# SDH2 – Succinate dehydrogenase [ubiquinone] iron-sulfur subunit, mitochondrial in Saccharomyces cerevisiae

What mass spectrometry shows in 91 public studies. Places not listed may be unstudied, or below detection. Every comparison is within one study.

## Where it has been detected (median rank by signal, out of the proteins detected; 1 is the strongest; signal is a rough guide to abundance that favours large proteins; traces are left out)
- colonies: #180 of 2500 (1 study)
- meiotic cells: #280 of 2600 (1 study)
- yeast bread (Triticum aestivum with Saccharomyces cerevisiae): #550 of 1400 (1 study)
- cultured cells: #870 of 3200 (70 studies, middle half 350 to 1400)

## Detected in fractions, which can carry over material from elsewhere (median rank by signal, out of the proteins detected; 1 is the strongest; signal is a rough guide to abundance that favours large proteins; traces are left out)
- cultured cells, mitochondria: #71 of 2600 (7 studies, 35 to 560)
- cultured cells, nucleus: #320 of 3300 (1 study)
- cultured cells, 3,000 g pellet: #530 of 3900 (1 study)
- cultured cells, 1,000 g pellet: #560 of 3900 (1 study)
- cultured cells, insoluble fraction: #600 of 3000 (2 studies, 410 to 790)
- cultured cells, vacuoles: #620 of 2100 (1 study)

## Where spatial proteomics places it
- mitochondrion: yeast cells

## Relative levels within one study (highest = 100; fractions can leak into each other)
- fractions of cultured cells: 3,000 g pellet 100, 1,000 g pellet 83, 6,000 g pellet 25

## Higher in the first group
- wild-type Saccharomyces cerevisiae cells grown in SCD medium; tunicamycin (4 h) vs untreated: 2.9-fold (n=4)
- wild-type Saccharomyces cerevisiae cells grown in SCD medium; rpn4 deletion vs wild type, both untreated: 1.5-fold (n=4)
- wild-type Saccharomyces cerevisiae cells grown in SCD medium; tunicamycin (4 h) vs untreated, in rpn4 deletion cells: 1.6-fold (n=4)
- Saccharomyces cerevisiae whole-cell lysates from liquid culture; 48 h vs 24 h of growth, wild type: 3.8-fold (n=4)
- Saccharomyces cerevisiae BY4741 cells; 2 h glycerol at 37°C vs glucose, wild type: 1.6-fold (n=4)
- whole-cell homogenate of Saccharomyces cerevisiae (strain SSY122) cells grown in SCD medium; 2 ug/ml tunicamycin (3 h) vs untreated: 1.7-fold (n=3)
- Saccharomyces cerevisiae cells; ethanol vs glucose as carbon source, wild type: 31-fold (n=4)
- baker's yeast cells; FAS2 promoter and 5' UTR swap vs wild type: 1.6-fold (n=4)
- whole cells of Saccharomyces cerevisiae strain BY4741; oleate vs glucose as carbon source: 4.3-fold (n=4)

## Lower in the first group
- Saccharomyces cerevisiae cells grown in synthetic complete glucose medium; ups1Δ vs wild type: 2.8-fold (n=4)
- Saccharomyces cerevisiae cells; 2 h recovery vs YPE growth, wild type: 2.1-fold (n=3)
- Saccharomyces cerevisiae cells grown on synthetic minimal glucose medium for 24 h; PMR1 deletion vs wild type: 1.9-fold (n=3)
- clarified lysate of Saccharomyces cerevisiae BY4742 cells from log-phase culture; desiccated and rehydrated soluble fraction vs total lysate: 1.8-fold (n=3)
- whole-cell homogenate of Saccharomyces cerevisiae (strain SSY122) cells grown in SCD medium; 8 mM DTT (2 h) vs untreated: 1.8-fold (n=3)

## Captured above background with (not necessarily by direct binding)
- Protein A affinity purifications from Saccharomyces cerevisiae mitochondria; Mic60-PA pull-down vs untagged wild-type control: 5.2-fold (n=4)
- Psd1-His containing complexes from mitochondria of Saccharomyces cerevisiae; Psd1-His vs untagged wild type: 4.4-fold (n=4)
- streptavidin pull-downs of biotinylated proteins from isolated mitochondria of Saccharomyces cerevisiae; intermembrane space APEX vs no APEX, wild type: 4.5-fold (n=4)
- anti-HA immunoprecipitates from isolated mitochondria of Saccharomyces cerevisiae; Aim11-HA pull-down vs empty vector: quantified only in Aim11-HA (n=2)

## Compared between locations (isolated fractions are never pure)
- Saccharomyces cerevisiae cells expressing Elo3 bait grown in SCD complete medium; Elo3-isolated ER membranes vs whole cell lysate: 2.4-fold higher (n=3)
- Saccharomyces cerevisiae cells expressing Rtn1 bait grown in SCD complete medium; Rtn1-isolated ER membranes vs whole cell lysate: 1.9-fold higher (n=3)